Zea mays 50S ribosomal protein L5, chloroplastic (LOC100281329)

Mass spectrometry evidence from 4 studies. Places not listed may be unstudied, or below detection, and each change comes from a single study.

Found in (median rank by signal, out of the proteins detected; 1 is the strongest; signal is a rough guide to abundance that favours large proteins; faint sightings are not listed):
- leaf [#340 of 1500 (2 studies, 340 to 350)]
- leaf (Zea mays with Bipolaris maydis) [#260 of 680 (1 study)]

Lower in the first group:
- low nitrogen (10% N) vs high nitrogen (100% N) — leaves of popcorn inbred line P2 (high nitrogen use efficiency) at V6 stage — 2.8x (n=3)
- low nitrogen (10% N) vs high nitrogen (100% N) — leaves of popcorn inbred line L80 (low nitrogen use efficiency) at V6 stage — 1.5x (n=3)
- drought (10 days) vs well-watered, in inbred B73 — RuBisCO-depleted leaf extracts of maize inbred B73 — 1.9x (n=3)